# Dehydrogenase/reductase (SDR family) member 12 (dhrs12) in Danio rerio

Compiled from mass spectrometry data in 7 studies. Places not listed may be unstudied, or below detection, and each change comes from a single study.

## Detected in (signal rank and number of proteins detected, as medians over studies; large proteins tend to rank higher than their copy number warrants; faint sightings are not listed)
- sperm: rank 1300 of 4700 (1 study)
- larva: rank 1500 of 6000 (1 study)
- eye: rank 1700 of 2700 (1 study)
- atrium: rank 3100 of 5300 (1 study)
- ventricle: rank 3400 of 5000 (1 study)
- larval trunk: rank 3700 of 5700 (1 study)

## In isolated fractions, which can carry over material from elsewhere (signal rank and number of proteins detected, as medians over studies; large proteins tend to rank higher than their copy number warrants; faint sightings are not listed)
- lens, nucleus: rank 420 of 1500 (1 study)

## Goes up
- bbs1 knockout vs wild type — whole eyes of adult zebrafish — 3.3× (n=4)

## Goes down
- day 14 (stationary phase) vs day 8 (exponential phase) — zebrafish PAC2 embryonic cell line cultured cells — 1.8× (n=4)

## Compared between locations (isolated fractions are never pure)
- lens nucleus vs lens cortex — lens of adult wild-type AB zebrafish — 3.5× higher (n=3)